**c3a.1 Complement C3a.1 precursor, Danio rerio [A0A8M1P7C1]**

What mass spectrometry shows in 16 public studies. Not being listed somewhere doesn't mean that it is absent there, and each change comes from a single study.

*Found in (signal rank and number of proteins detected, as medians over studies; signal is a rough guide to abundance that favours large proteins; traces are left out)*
• sperm: no. 62 of 4700 (1 study)
• gut: no. 28 of 480 (1 study)
• atrium: no. 98 of 5300 (1 study)
• ventricle: no. 210 of 5000 (1 study)
• eye: no. 130 of 1700 (2 studies, 110 to 160)
• liver: no. 250 of 3000 (2 studies, 140 to 370)
• heart atrium: no. 150 of 830 (1 study)
• testis: no. 180 of 1100 (1 study)
• heart: no. 220 of 1200 (1 study)
• heart ventricle: no. 190 of 440 (1 study)
• larva: no. 750 of 6000 (1 study)
• embryo: no. 800 of 4600 (2 studies, 620 to 980)
• gastrointestinal tract: no. 710 of 1700 (1 study)
• larval trunk: no. 1500 of 5700 (1 study)

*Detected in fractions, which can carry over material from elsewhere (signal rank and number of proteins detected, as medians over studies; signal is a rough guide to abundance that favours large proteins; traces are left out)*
• skeletal muscle, mitochondria: no. 260 of 1100 (1 study)